Lipids detected by positive-mode LC-MS in the canine hemangiosarcoma cell line Cindy-HSA

Cindy-HSA is a cell line derived from a canine hemangiosarcoma, a malignant tumour of blood-vessel endothelial cells that is common in dogs. Untreated cells grown in serum-containing medium were extracted with methyl-tert-butyl ether and profiled by untargeted LC-MS. The wider aim was to relate cellular lipid make-up, especially polyunsaturated fatty acid content, to ferroptosis sensitivity.

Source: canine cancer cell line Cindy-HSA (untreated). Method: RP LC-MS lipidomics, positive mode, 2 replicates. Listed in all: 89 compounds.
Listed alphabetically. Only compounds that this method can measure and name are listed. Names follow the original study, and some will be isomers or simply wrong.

* CE 20:2
* CE 22:2
* CE 22:6
* Cer 18:0;O2/16:0
* Cer 18:1;O2/16:0
* Cer 18:1;O2/18:0
* Cer 18:1;O2/20:0
* Cer 18:1;O2/22:0
* Cer 18:1;O2/24:0
* Cer 18:1;O2/24:1
* Cer 18:2;O2/16:0
* Cer 18:2;O2/24:0
* Coenzyme Q10
* DG 14:0_16:0
* DG 14:0_16:1
* DG 16:0_16:0
* DG 16:0_16:1
* DG 16:0_17:1
* DG 16:0_18:0
* DG 16:0_18:1
* DG 16:0_20:3
* DG 16:0_20:4
* DG 16:0_22:1
* DG 16:1_16:1
* DG 16:1_18:1
* DG 16:1_24:0
* DG 17:2_18:0
* DG 18:0_18:0
* DG 18:0_18:1
* DG 18:0_20:2
* DG 18:0_20:4
* DG 18:0_22:3 (tentative)
* DG 18:0_22:4
* DG 18:0_22:5
* DG 18:1_18:1
* DG 18:1_18:2
* DG 18:1_19:1
* DG 18:1_20:2
* DG 18:1_20:4
* DG 18:1_22:1
* DG 18:1_22:3 (tentative)
* DG 18:1_22:4
* DG 18:1_22:5
* DG 18:1_22:6
* Hex2Cer 18:1;O2/16:0
* Hex2Cer 18:1;O2/24:0
* HexCer 18:1;O2/16:0
* SM 32:0;O2
* SM 32:1;O2
* SM 33:1;O2
* SM 34:0;O2
* SM 34:1;O2
* SM 34:2;O2
* SM 35:1;O2
* SM 36:0;O2
* SM 36:1;O2
* SM 36:2;O2
* SM 38:0;O2
* SM 38:1;O2
* SM 38:2;O2
* SM 40:0;O2
* SM 40:1;O2
* SM 41:1;O2
* SM 42:1;O2
* SM 42:2;O2
* SM 42:3;O2
* SM 44:1;O2
* SM 44:2;O2
* ST 27:1;O
* ST 27:2;O
* TG 12:0_12:0_16:0
* TG 12:0_14:0_16:0
* TG 13:0_14:0_16:0
* TG 14:0_14:0_16:0
* TG 14:0_14:0_16:1
* TG 14:0_15:0_16:0
* TG 14:0_15:0_18:1
* TG 14:0_15:0_18:4
* TG 14:0_16:0_16:0
* TG 14:0_16:0_16:1
* TG 14:0_16:0_18:1
* TG 14:0_16:1_17:1
* TG 15:0_16:0_16:0
* TG 15:0_16:0_18:1
* TG 16:0_16:0_16:0
* TG 16:0_16:0_18:0
* TG 16:0_16:0_18:1
* TG 16:0_17:0_18:0
* TG 16:0_18:0_20:0

Three cholesteryl esters appear in this list, and its triacylglycerols are mostly built from saturated or monounsaturated chains. Diacylglycerols with arachidonic (20:4) and docosahexaenoic (22:6) chains are present, as are a range of sphingomyelins and ceramides.